## PRPS1L1, Ribose-phosphate diphosphokinase, Gallus gallus [A0A8V0YW10]

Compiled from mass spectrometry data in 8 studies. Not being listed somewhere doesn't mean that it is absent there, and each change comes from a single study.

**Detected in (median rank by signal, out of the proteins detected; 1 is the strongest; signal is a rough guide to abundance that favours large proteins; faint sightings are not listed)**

- DT40 cells; #180 of 4100 (1 study)
- midbrain; #320 of 5800 (1 study)
- breast muscle; #220 of 1300 (1 study)
- brain; #560 of 6300 (1 study)
- chondrogenic micromass culture; #690 of 5900 (1 study)
- embryonic fibroblasts; #1400 of 2300 (1 study)
- liver; #2900 of 5300 (1 study)

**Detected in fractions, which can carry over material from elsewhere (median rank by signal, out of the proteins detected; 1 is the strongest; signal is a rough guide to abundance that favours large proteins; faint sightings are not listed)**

- pectoralis major muscle, sarcoplasmic reticulum; #50 of 1700 (1 study)
- DT40 cells, chromatin; #670 of 4200 (1 study)

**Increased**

- day 15 vs day 1 of chondrogenic culture [chondrogenic micromass cultures from chicken embryonic limb bud chondroprogenitor cells]: 1.9× (n=3)
- day 6 vs day 1 of chondrogenic culture [chondrogenic micromass cultures from chicken embryonic limb bud chondroprogenitor cells]: 1.9× (n=3)